Arabidopsis thaliana RPS13B, Small ribosomal subunit protein uS15y [P59224]

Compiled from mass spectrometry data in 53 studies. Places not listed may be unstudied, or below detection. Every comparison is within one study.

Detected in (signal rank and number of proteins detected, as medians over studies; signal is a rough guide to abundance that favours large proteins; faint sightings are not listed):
• mature pollen	#18 of 3700 (1 study)
• seed	#54 of 7800 (1 study)
• embryo	#51 of 1900 (1 study)
• dry seed	#140 of 2800 (1 study)
• whole plant	#250 of 4600 (5 studies, 130 to 1700)
• cell suspension culture	#270 of 4800 (1 study)
• root	#350 of 4500 (3 studies, 230 to 430)
• cultured cells	#330 of 3500 (3 studies, 91 to 380)
• seedling (Arabidopsis thaliana with Actinacidiphila bryophytorum)	#290 of 2400 (1 study)
• seedling (Arabidopsis thaliana with Actinacidiphila cocklensis)	#380 of 2400 (1 study)
• rosette	#490 of 3100 (4 studies, 140 to 960)
• shoot	#540 of 3700 (3 studies, 210 to 670)
• seedling	#860 of 4300 (13 studies, middle half 240 to 2700)
• leaf	#730 of 2500 (13 studies, middle half 430 to 1000)

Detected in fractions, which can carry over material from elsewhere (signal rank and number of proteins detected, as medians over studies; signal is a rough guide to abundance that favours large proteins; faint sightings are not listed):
• leaf, membranes	#110 of 2600 (1 study)
• seed, polysomes	#220 of 5300 (1 study)
• seed, monosomes	#290 of 6300 (1 study)
• inflorescence, nuclei-enriched extract	#240 of 3200 (1 study)
• cell suspension culture, soluble fraction	#390 of 6000 (1 study)
• shoot, thylakoids	#740 of 2600 (1 study)

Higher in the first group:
• rosette leaves of Arabidopsis thaliana Col-0 plants | combined high light and chilling stress (72 h) vs control conditions, in Col-0 | 2.4x (n=3)
• leaves of 5-week-old Arabidopsis thaliana Col-0 plants | 8 h high light vs normal light | 1.6x (n=4)

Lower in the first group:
• seeds of Arabidopsis thaliana accession Cvi-0 vs seeds of Arabidopsis thaliana accession Col-0 | Cvi-0 vs Col-0, imbibed seeds, monosomal fraction | 12x (n=3)
• seeds of Arabidopsis thaliana accession Cvi-0 vs seeds of Arabidopsis thaliana accession Col-0 | Cvi-0 vs Col-0, imbibed seeds, polysomal fraction | 3.5x (n=3)

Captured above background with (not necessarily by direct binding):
• anti-GFP immunoprecipitates from nuclei of inflorescence meristems of Arabidopsis thaliana 35S:AP1-GR ap1 cal plants | FUL-GFP pull-down vs control anti-GFP IP without FUL-GFP | quantified only in IM FUL-GFP IP (n=2)
• anti-GFP immunoprecipitates from nuclei of stage 12-16 pistils of Arabidopsis thaliana | FUL-GFP pull-down vs control anti-GFP IP without FUL-GFP | quantified only in Pistil FUL-GFP IP (n=3)
• immunoprecipitates from mitochondria-enriched fractions of Arabidopsis thaliana seedlings | RPL18 pull-down vs Col-0 control | quantified only in RPL18 IP (n=2)